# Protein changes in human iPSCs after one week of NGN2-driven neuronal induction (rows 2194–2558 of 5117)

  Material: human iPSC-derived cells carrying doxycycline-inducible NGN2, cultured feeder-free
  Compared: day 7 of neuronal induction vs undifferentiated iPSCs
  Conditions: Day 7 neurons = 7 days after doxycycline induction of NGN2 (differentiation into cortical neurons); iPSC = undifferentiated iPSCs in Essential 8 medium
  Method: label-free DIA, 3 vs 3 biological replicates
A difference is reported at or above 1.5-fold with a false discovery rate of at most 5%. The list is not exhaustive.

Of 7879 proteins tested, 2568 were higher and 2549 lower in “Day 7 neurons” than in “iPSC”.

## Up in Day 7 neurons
Gene,Protein name,Fold change
RILPL1,RILP-like protein 1,3.6×
TBC1D10B,TBC1 domain family member 10B,3.6×
SH2B1,SH2B adapter protein 1,3.6×
IRAK1,Interleukin-1 receptor-associated kinase 1,3.6×
PHETA1,Sesquipedalian-1,3.6×
GALC,Galactocerebrosidase,3.6×
MPND,MPN domain-containing protein,3.6×
GRIA4,Glutamate receptor 4,3.6×
EXT1,Exostosin-1,3.6×
ABHD10,"Palmitoyl-protein thioesterase ABHD10, mitochondrial",3.6×
CD200,OX-2 membrane glycoprotein,3.6×
RPS6KA5,Ribosomal protein S6 kinase alpha-5,3.6×
ALDH1A1,Aldehyde dehydrogenase 1A1,3.6×
PRDX5,"Peroxiredoxin-5, mitochondrial",3.5×
AADAT,"Kynurenine/alpha-aminoadipate aminotransferase, mitochondrial",3.5×
PPT2,Lysosomal thioesterase PPT2,3.5×
HINT2,Adenosine 5'-monophosphoramidase HINT2,3.5×
MAP4K4,Mitogen-activated protein kinase kinase kinase kinase 4,3.5×
PTS,6-pyruvoyl tetrahydrobiopterin synthase,3.5×
ACTR10,Actin-related protein 10,3.5×
CCM2,Cerebral cavernous malformations 2 protein,3.5×
ALAD,Delta-aminolevulinic acid dehydratase,3.5×
ACADS,"Short-chain specific acyl-CoA dehydrogenase, mitochondrial",3.5×
WIPI2,WD repeat domain phosphoinositide-interacting protein 2,3.5×
ELMO2,Engulfment and cell motility protein 2,3.5×
LINGO1,Leucine-rich repeat and immunoglobulin-like domain-containing nogo receptor-interacting protein 1,3.5×
TMEM65,Transmembrane protein 65,3.5×
GALNT16,Polypeptide N-acetylgalactosaminyltransferase 16,3.5×
TBC1D25,TBC1 domain family member 25,3.5×
SHTN1,Shootin-1,3.5×
ASMTL,Probable bifunctional dTTP/UTP pyrophosphatase/methyltransferase protein,3.5×
STK38,Serine/threonine-protein kinase 38,3.5×
RAB3D,Ras-related protein Rab-3D,3.5×
VPS26B,Vacuolar protein sorting-associated protein 26B,3.5×
ATG2B,Autophagy-related protein 2 homolog B,3.5×
PLEKHA6,Pleckstrin homology domain-containing family A member 6,3.5×
FGF12,Fibroblast growth factor 12,3.4×
TUBB4B,Tubulin beta-4B chain,3.4×
SDHAF4,"Succinate dehydrogenase assembly factor 4, mitochondrial",3.4×
ZNF768,Zinc finger protein 768,3.4×
B3GLCT,"Beta-1,3-glucosyltransferase",3.4×
EML1,Echinoderm microtubule-associated protein-like 1,3.4×
TMLHE,"Trimethyllysine dioxygenase, mitochondrial",3.4×
MMAA,"Methylmalonic aciduria type A protein, mitochondrial",3.4×
MAPK3,Mitogen-activated protein kinase 3,3.4×
HPCAL1,Hippocalcin-like protein 1,3.4×
PCDHA4,Protocadherin alpha-4,3.4×
PTPRG,Receptor-type tyrosine-protein phosphatase gamma,3.4×
DLGAP4,Disks large-associated protein 4,3.4×
CCNY,Cyclin-Y,3.4×
CAMSAP2,Calmodulin-regulated spectrin-associated protein 2,3.4×
MAN2A2,Alpha-mannosidase 2x,3.4×
PRR36,Proline-rich protein 36,3.4×
ARHGAP21,Rho GTPase-activating protein 21,3.4×
SH3BP5L,SH3 domain-binding protein 5-like,3.4×
DHRS7,Dehydrogenase/reductase SDR family member 7,3.4×
ATP6V1B2,"V-type proton ATPase subunit B, brain isoform",3.3×
TOMM40L,Mitochondrial import receptor subunit TOM40B,3.3×
DPYSL3,Dihydropyrimidinase-related protein 3,3.3×
MYEF2,Myelin expression factor 2,3.3×
ANKIB1,Ankyrin repeat and IBR domain-containing protein 1,3.3×
SLC25A14,Brain mitochondrial carrier protein 1,3.3×
BLVRB,Flavin reductase (NADPH),3.3×
SEC22A,Vesicle-trafficking protein SEC22a,3.3×
CBFB,Core-binding factor subunit beta,3.3×
MAP4K5,Mitogen-activated protein kinase kinase kinase kinase 5,3.3×
GLCCI1,Glucocorticoid-induced transcript 1 protein,3.3×
TMCC1,Transmembrane and coiled-coil domains protein 1,3.3×
ACAT1,"Acetyl-CoA acetyltransferase, mitochondrial",3.3×
CDC42BPA,Serine/threonine-protein kinase MRCK alpha,3.3×
CAMK2B,Calcium/calmodulin-dependent protein kinase type II subunit beta,3.3×
CTSB,Cathepsin B,3.3×
NAPG,Gamma-soluble NSF attachment protein,3.3×
ANXA2,Annexin A2,3.3×
PGAP1,GPI inositol-deacylase,3.3×
DPYSL2,Dihydropyrimidinase-related protein 2,3.3×
UBE2L6,Ubiquitin/ISG15-conjugating enzyme E2 L6,3.3×
DOP1B,Protein DOP1B,3.3×
WASF3,Actin-binding protein WASF3,3.3×
XPA,DNA repair protein complementing XP-A cells,3.3×
PACS1,Phosphofurin acidic cluster sorting protein 1,3.3×
ALDH2,"Aldehyde dehydrogenase, mitochondrial",3.2×
BAG1,BAG family molecular chaperone regulator 1,3.2×
SLC67A1,Solute carrier family 67 member A1,3.2×
IGSF9B,Protein turtle homolog B,3.2×
SLC25A46,Mitochondrial outer membrane protein SLC25A46,3.2×
ZDHHC3,Palmitoyltransferase ZDHHC3,3.2×
SLC25A36,Solute carrier family 25 member 36,3.2×
MBOAT2,Membrane-bound glycerophospholipid O-acyltransferase 2,3.2×
DCTN2,Dynactin subunit 2,3.2×
IPO13,Importin-13,3.2×
SCAPER,S phase cyclin A-associated protein in the endoplasmic reticulum,3.2×
GATD1,Glutamine amidotransferase-like class 1 domain-containing protein 1,3.2×
PITPNM2,Membrane-associated phosphatidylinositol transfer protein 2,3.2×
XPR1,Solute carrier family 53 member 1,3.2×
PIK3CA,"Phosphatidylinositol 4,5-bisphosphate 3-kinase catalytic subunit alpha isoform",3.2×
GFOD2,Glucose-fructose oxidoreductase domain-containing protein 2,3.2×
CASKIN1,Caskin-1,3.2×
KLHL4,Kelch-like protein 4,3.2×
ABTB3,Ankyrin repeat- and BTB/POZ domain-containing protein 3,3.2×
EIF5A2,Eukaryotic translation initiation factor 5A-2,3.2×
ICA1,Islet cell autoantigen 1,3.2×
SACS,Sacsin,3.2×
NATD1,Protein NATD1,3.2×
ACSF3,"Malonate--CoA ligase ACSF3, mitochondrial",3.2×
DCTN5,Dynactin subunit 5,3.2×
TBCK,TBC domain-containing protein kinase-like protein,3.2×
SMARCC2,SWI/SNF complex subunit SMARCC2,3.2×
ATP6V1E1,V-type proton ATPase subunit E 1,3.2×
DYNC1I1,Cytoplasmic dynein 1 intermediate chain 1,3.2×
PIP4P2,"Type 2 phosphatidylinositol 4,5-bisphosphate 4-phosphatase",3.1×
TSC22D4,TSC22 domain family protein 4,3.1×
ZDHHC21,Palmitoyltransferase ZDHHC21,3.1×
BNIP3L,BCL2/adenovirus E1B 19 kDa protein-interacting protein 3-like,3.1×
RNH1,Ribonuclease inhibitor,3.1×
RABGAP1,Rab GTPase-activating protein 1,3.1×
DYRK1B,Dual specificity tyrosine-phosphorylation-regulated kinase 1B,3.1×
FTL,Ferritin light chain,3.1×
ENPP4,Bis(5'-adenosyl)-triphosphatase ENPP4,3.1×
RALGAPA1,Ral GTPase-activating protein subunit alpha-1,3.1×
PHF1,PHD finger protein 1,3.1×
C8orf82,UPF0598 protein C8orf82,3.1×
AMOT,Angiomotin,3.1×
BPHL,Serine hydrolase BPHL,3.1×
NCOA6,Nuclear receptor coactivator 6,3.1×
CLCN3,H(+)/Cl(-) exchange transporter 3,3.1×
HELZ2,3'-5' exoribonuclease HELZ2,3.1×
ACP2,Lysosomal acid phosphatase,3.1×
NUDT3,Diphosphoinositol polyphosphate phosphohydrolase 1,3.1×
PEX11B,Peroxisomal membrane protein 11B,3.1×
PLA2G15,Lysosomal phospholipase A and acyltransferase,3.1×
DNAJC5,DnaJ homolog subfamily C member 5,3.1×
AIP,AH receptor-interacting protein,3.1×
SLC39A6,Zinc transporter ZIP6,3.1×
CHN1,N-chimaerin,3.1×
PPIP5K2,Inositol hexakisphosphate and diphosphoinositol-pentakisphosphate kinase 2,3.1×
SOD2,"Superoxide dismutase [Mn], mitochondrial",3.1×
SPIRE1,Protein spire homolog 1,3.1×
CMPK1,UMP-CMP kinase,3.1×
TRAPPC9,Trafficking protein particle complex subunit 9,3.1×
ABHD16A,Phosphatidylserine lipase ABHD16A,3.1×
ZZEF1,Zinc finger ZZ-type and EF-hand domain-containing protein 1,3.1×
RAPH1,Ras-associated and pleckstrin homology domains-containing protein 1,3.1×
NDEL1,Nuclear distribution protein nudE-like 1,3.1×
TRIM21,E3 ubiquitin-protein ligase TRIM21,3.1×
IMPA1,Inositol monophosphatase 1,3.1×
RASA1,Ras GTPase-activating protein 1,3.1×
HSD17B8,(3R)-3-hydroxyacyl-CoA dehydrogenase,3.1×
GNAS,Guanine nucleotide-binding protein G(s) subunit alpha isoforms XLas,3.1×
C5orf24,UPF0461 protein C5orf24,3.1×
SLC25A22,Mitochondrial glutamate carrier 1,3.1×
CRBN,Protein cereblon,3.1×
ACADVL,"Very long-chain specific acyl-CoA dehydrogenase, mitochondrial",3.1×
ETFA,"Electron transfer flavoprotein subunit alpha, mitochondrial",3.1×
MCCC1,"Methylcrotonoyl-CoA carboxylase subunit alpha, mitochondrial",3.1×
GNB1,Guanine nucleotide-binding protein G(I)/G(S)/G(T) subunit beta-1,3.1×
ZFTRAF1,Zinc finger TRAF-type-containing protein 1,3×
CEP41,Centrosomal protein of 41 kDa,3×
CCDC50,Coiled-coil domain-containing protein 50,3×
NT5C2,Cytosolic purine 5'-nucleotidase,3×
FBXL15,F-box/LRR-repeat protein 15,3×
GPHN,Gephyrin,3×
ETFRF1,Electron transfer flavoprotein regulatory factor 1,3×
RC3H2,Roquin-2,3×
ZNF579,Zinc finger protein 579,3×
TTPAL,Alpha-tocopherol transfer protein-like,3×
SCYL3,Protein-associating with the carboxyl-terminal domain of ezrin,3×
CRIP1,Cysteine-rich protein 1,3×
CTBP1,C-terminal-binding protein 1,3×
PPP1R21,Protein phosphatase 1 regulatory subunit 21,3×
FXR2,RNA-binding protein FXR2,3×
BIN1,Myc box-dependent-interacting protein 1,3×
SNX13,Sorting nexin-13,3×
SLC52A2,"Solute carrier family 52, riboflavin transporter, member 2",3×
PDE4DIP,Myomegalin,3×
DYNC1I2,Cytoplasmic dynein 1 intermediate chain 2,3×
PNPO,Pyridoxine-5'-phosphate oxidase,3×
PRKAA1,5'-AMP-activated protein kinase catalytic subunit alpha-1,3×
RAB6A,Ras-related protein Rab-6A,3×
SORBS1,Sorbin and SH3 domain-containing protein 1,3×
GNE,Bifunctional UDP-N-acetylglucosamine 2-epimerase/N-acetylmannosamine kinase,3×
DES,Desmin,3×

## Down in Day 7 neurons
Gene,Protein name,Fold change
SYPL1,Synaptophysin-like protein 1,2.9×
RNASEH2B,Ribonuclease H2 subunit B,2.9×
DDX54,ATP-dependent RNA helicase DDX54,2.9×
PRODH,"Proline dehydrogenase 1, mitochondrial",2.8×
ZFYVE21,Zinc finger FYVE domain-containing protein 21,2.8×
CLUH,Clustered mitochondria protein homolog,2.8×
PTBP2,Polypyrimidine tract-binding protein 2,2.8×
MGME1,Mitochondrial genome maintenance exonuclease 1,2.8×
DERPC,Decreased expression in renal and prostate cancer protein,2.8×
SAP30,Histone deacetylase complex subunit SAP30,2.8×
SLC4A2,Anion exchange protein 2,2.8×
SEC24D,Protein transport protein Sec24D,2.8×
UGGT2,UDP-glucose:glycoprotein glucosyltransferase 2,2.8×
USF1,Upstream stimulatory factor 1,2.8×
ZC3H10,Zinc finger CCCH domain-containing protein 10,2.8×
CTNNA1,Catenin alpha-1,2.8×
DRG1,Developmentally-regulated GTP-binding protein 1,2.8×
TTC38,Tetratricopeptide repeat protein 38,2.8×
TAF1B,TATA box-binding protein-associated factor RNA polymerase I subunit B,2.8×
TASOR2,Protein TASOR 2,2.8×
TTN,Titin,2.8×
HEATR1,HEAT repeat-containing protein 1,2.8×
TDP2,Tyrosyl-DNA phosphodiesterase 2,2.8×
EXOSC9,Exosome complex component RRP45,2.8×
PPWD1,Peptidylprolyl isomerase domain and WD repeat-containing protein 1,2.8×
SURF6,Surfeit locus protein 6,2.8×
RCE1,CAAX prenyl protease 2,2.8×
RTTN,Rotatin,2.8×
ARAP1,"Arf-GAP with Rho-GAP domain, ANK repeat and PH domain-containing protein 1",2.8×
ECD,Protein ecdysoneless homolog,2.8×
TSEN2,tRNA-splicing endonuclease subunit Sen2,2.8×
RFC3,Replication factor C subunit 3,2.8×
RBM7,RNA-binding protein 7,2.8×
ATF7IP,Activating transcription factor 7-interacting protein 1,2.8×
UTP20,Small subunit processome component 20 homolog,2.8×
ADNP2,Activity-dependent neuroprotector homeobox protein 2,2.8×
METTL2A,tRNA N(3)-cytidine methyltransferase METTL2A,2.8×
RPL7L1,Ribosomal protein uL30-like,2.8×
ENPP1,Ectonucleotide pyrophosphatase/phosphodiesterase family member 1,2.8×
GATAD2A,Transcriptional repressor p66-alpha,2.8×
GRWD1,Glutamate-rich WD repeat-containing protein 1,2.7×
RPS19,Small ribosomal subunit protein eS19,2.7×
WDR33,pre-mRNA 3' end processing protein WDR33,2.7×
MYCBP,c-Myc-binding protein,2.7×
EIF4G1,Eukaryotic translation initiation factor 4 gamma 1,2.7×
SRA1,Steroid receptor RNA activator 1,2.7×
TXNL4A,Thioredoxin-like protein 4A,2.7×
RCC1,Regulator of chromosome condensation,2.7×
CYB5R2,NADH-cytochrome b5 reductase 2,2.7×
WDR89,WD repeat-containing protein 89,2.7×
AK4,"Adenylate kinase 4, mitochondrial",2.7×
HMGN5,High mobility group nucleosome-binding domain-containing protein 5,2.7×
BYSL,Bystin,2.7×
KIF7,Kinesin-like protein KIF7,2.7×
OGFOD1,Prolyl 3-hydroxylase OGFOD1,2.7×
TRIOBP,TRIO and F-actin-binding protein,2.7×
COMT,Catechol O-methyltransferase,2.7×
CMBL,Carboxymethylenebutenolidase homolog,2.7×
EHMT1,Histone-lysine N-methyltransferase EHMT1,2.7×
DCAF13,DDB1- and CUL4-associated factor 13,2.7×
PTOV1,Prostate tumor-overexpressed gene 1 protein,2.7×
CDC40,Pre-mRNA-processing factor 17,2.7×
ORC3,Origin recognition complex subunit 3,2.7×
HPDL,4-hydroxyphenylpyruvate dioxygenase-like protein,2.7×
METTL5,rRNA N(6)-adenosine-methyltransferase METTL5,2.7×
RAD21,Double-strand-break repair protein rad21 homolog,2.7×
RRP7A,Ribosomal RNA-processing protein 7 homolog A,2.7×
CAPG,Macrophage-capping protein,2.7×
OTUD4,OTU domain-containing protein 4,2.7×
ZC3H11A,Zinc finger CCCH domain-containing protein 11A,2.7×
DNAJC2,DnaJ homolog subfamily C member 2,2.7×
CCND2,G1/S-specific cyclin-D2,2.7×
CUL4A,Cullin-4A,2.7×
WASF2,Actin-binding protein WASF2,2.7×
ZNF622,Cytoplasmic 60S subunit biogenesis factor ZNF622,2.7×
NUDT1,Oxidized purine nucleoside triphosphate hydrolase,2.7×
TATDN1,Deoxyribonuclease TATDN1,2.7×
HMGN1,Non-histone chromosomal protein HMG-14,2.7×
HAUS4,HAUS augmin-like complex subunit 4,2.7×
DIS3L,DIS3-like exonuclease 1,2.7×
BOD1,Biorientation of chromosomes in cell division protein 1,2.7×
TGS1,Trimethylguanosine synthase,2.7×
USP42,Ubiquitin carboxyl-terminal hydrolase 42,2.7×
DDX31,ATP-dependent DNA helicase DDX31,2.7×
SH3D19,SH3 domain-containing protein 19,2.7×
ZNF480,Zinc finger protein 480,2.7×
RPLP1,Large ribosomal subunit protein P1,2.7×
GXYLT1,Glucoside xylosyltransferase 1,2.7×
USP6NL,USP6 N-terminal-like protein,2.7×
YJU2,Splicing factor YJU2,2.7×
CWF19L2,CWF19-like protein 2,2.7×
RBPJ,Recombining binding protein suppressor of hairless,2.7×
KRT7,"Keratin, type II cytoskeletal 7",2.7×
MLH1,DNA mismatch repair protein Mlh1,2.7×
URB2,Unhealthy ribosome biogenesis protein 2 homolog,2.7×
N4BP2,NEDD4-binding protein 2,2.7×
WDR75,WD repeat-containing protein 75,2.6×
NSRP1,Nuclear speckle splicing regulatory protein 1,2.6×
CCNK,Cyclin-K,2.6×
AAMP,Angio-associated migratory cell protein,2.6×
NLGN4Y,"Neuroligin-4, Y-linked",2.6×
RSAD1,"Radical S-adenosyl methionine domain-containing protein 1, mitochondrial",2.6×
KMT2D,Histone-lysine N-methyltransferase 2D,2.6×
PPAT,Amidophosphoribosyltransferase,2.6×
TXLNG,Gamma-taxilin,2.6×
ADCY2,Adenylate cyclase type 2,2.6×
RBM27,RNA-binding protein 27,2.6×
ATF2,Cyclic AMP-dependent transcription factor ATF-2,2.6×
UBR5,E3 ubiquitin-protein ligase UBR5,2.6×
TCTN3,Tectonic-3,2.6×
NSL1,Kinetochore-associated protein NSL1 homolog,2.6×
PUM3,Pumilio homolog 3,2.6×
BRD2,Bromodomain-containing protein 2,2.6×
TWNK,Twinkle mtDNA helicase,2.6×
SUMO1,Small ubiquitin-related modifier 1,2.6×
DNAJB14,DnaJ homolog subfamily B member 14,2.6×
HMG20B,SWI/SNF-related matrix-associated actin-dependent regulator of chromatin subfamily E member 1-related,2.6×
CFAP298,Cilia- and flagella-associated protein 298,2.6×
YBX1,Y-box-binding protein 1,2.6×
CEP44,Centrosomal protein of 44 kDa,2.6×
LIN9,Protein lin-9 homolog,2.6×
COA7,Cytochrome c oxidase assembly factor 7,2.6×
POLR3K,DNA-directed RNA polymerase III subunit RPC10,2.6×
URB1,Nucleolar pre-ribosomal-associated protein 1,2.6×
RPS21,Small ribosomal subunit protein eS21,2.6×
SPAG7,Sperm-associated antigen 7,2.6×
SUZ12,Polycomb protein SUZ12,2.6×
RACK1,Small ribosomal subunit protein RACK1,2.6×
LAMB1,Laminin subunit beta-1,2.6×
RPS10,Small ribosomal subunit protein eS10,2.6×
DIAPH1,Protein diaphanous homolog 1,2.6×
IQGAP1,Ras GTPase-activating-like protein IQGAP1,2.6×
TACC1,Transforming acidic coiled-coil-containing protein 1,2.6×
ZFC3H1,Zinc finger C3H1 domain-containing protein,2.6×
BRAT1,Integrator complex assembly factor BRAT1,2.6×
MRC2,C-type mannose receptor 2,2.6×
KIN,DNA/RNA-binding protein KIN17,2.6×
AAAS,Aladin,2.6×
GTF2E2,Transcription initiation factor IIE subunit beta,2.6×
JUP,Junction plakoglobin,2.6×
RPS28,Small ribosomal subunit protein eS28,2.6×
POLR1B,DNA-directed RNA polymerase I subunit RPA2,2.6×
RPF1,Ribosome production factor 1,2.6×
FEZ2,Fasciculation and elongation protein zeta-2,2.6×
SPTLC2,Serine palmitoyltransferase 2,2.6×
EEF1D,Elongation factor 1-delta,2.6×
NHSL1,NHS-like protein 1,2.6×
RRP1,Ribosomal RNA processing protein 1 homolog A,2.6×
MUS81,Structure-specific endonuclease subunit MUS81,2.6×
FDX1,"Adrenodoxin, mitochondrial",2.6×
QPCTL,Glutaminyl-peptide cyclotransferase-like protein,2.6×
TOE1,Target of EGR1 protein 1,2.6×
ARHGEF1,Rho guanine nucleotide exchange factor 1,2.6×
TCOF1,Treacle protein,2.5×
NUP37,Nucleoporin Nup37,2.5×
KANSL2,KAT8 regulatory NSL complex subunit 2,2.5×
CHMP4A,Charged multivesicular body protein 4a,2.5×
SHROOM2,Protein Shroom2,2.5×
ATP13A3,Polyamine-transporting ATPase 13A3,2.5×
SLC2A1,"Solute carrier family 2, facilitated glucose transporter member 1",2.5×
DCTD,Deoxycytidylate deaminase,2.5×
ACSL6,Long-chain-fatty-acid--CoA ligase 6,2.5×
GRSF1,G-rich sequence factor 1,2.5×
POLR2G,DNA-directed RNA polymerase II subunit RPB7,2.5×
REXO2,"Oligoribonuclease, mitochondrial",2.5×
CDS1,Phosphatidate cytidylyltransferase 1,2.5×
IRF3,Interferon regulatory factor 3,2.5×
UTP15,U3 small nucleolar RNA-associated protein 15 homolog,2.5×
BRIX1,Ribosome biogenesis protein BRX1 homolog,2.5×
CWC22,Pre-mRNA-splicing factor CWC22 homolog,2.5×
PHAX,Phosphorylated adapter RNA export protein,2.5×
NUP50,Nuclear pore complex protein Nup50,2.5×
C1orf52,UPF0690 protein C1orf52,2.5×
RRP1B,Ribosomal RNA processing protein 1 homolog B,2.5×
BOD1L1,Biorientation of chromosomes in cell division protein 1-like 1,2.5×
KANSL1,KAT8 regulatory NSL complex subunit 1,2.5×
LEMD3,Inner nuclear membrane protein Man1,2.5×
NR2C2AP,Nuclear receptor 2C2-associated protein,2.5×
YTHDC2,3'-5' RNA helicase YTHDC2,2.5×
ATL3,Atlastin-3,2.5×
YTHDF2,YTH domain-containing family protein 2,2.5×
PHF20L1,PHD finger protein 20-like protein 1,2.5×
MTM1,Myotubularin,2.5×